Title: lect-2 – Leukocyte cell-derived chemotaxin-2 homolog in Caenorhabditis elegans

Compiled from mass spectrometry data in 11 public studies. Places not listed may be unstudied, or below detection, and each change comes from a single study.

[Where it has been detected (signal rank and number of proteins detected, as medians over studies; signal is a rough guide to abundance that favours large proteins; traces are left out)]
dauer larva | rank 1400 of 3100 (1 study)
whole organism | rank 2200 of 5200 (2 studies)
whole body | rank 2300 of 5200 (3 studies, 2300 to 2900)
L4 larva | rank 2700 of 6000 (1 study)
young adult | rank 2700 of 5200 (2 studies, 2600 to 2800)
whole animal | rank 3000 of 5200 (2 studies, 2700 to 3300)

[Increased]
whole L1 larvae of Caenorhabditis elegans (wild type N2); UV-B (60 mJ/cm2, 6 h) vs mock treatment: 1.8x (n=5)
whole L1 larvae of Caenorhabditis elegans lin-52(n771) mutants; UV-B (60 mJ/cm2, 6 h) vs mock treatment: 1.7x (n=5)
whole adult C. elegans worms; day 5 vs day 1 of adulthood, wild type: 2.1x (n=4)
whole wild-type Caenorhabditis elegans worms grown on E. coli; metformin (100 mM) vs untreated, in wild-type worms: 1.7x (n=3)

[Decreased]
whole daf-2(e1370) mutant Caenorhabditis elegans larvae; L3 larvae (exiting dauer) vs dauer larvae: 10x (n=3)
whole day 5 adult Caenorhabditis elegans worms; rpn-6 RNAi vs empty vector RNAi: quantified only in Vector RNAi (n=3)
1-day-old adult Caenorhabditis elegans wild-type worms; cisplatin (300 ug/ml, 6 h) vs untreated: 1.3x (n=4)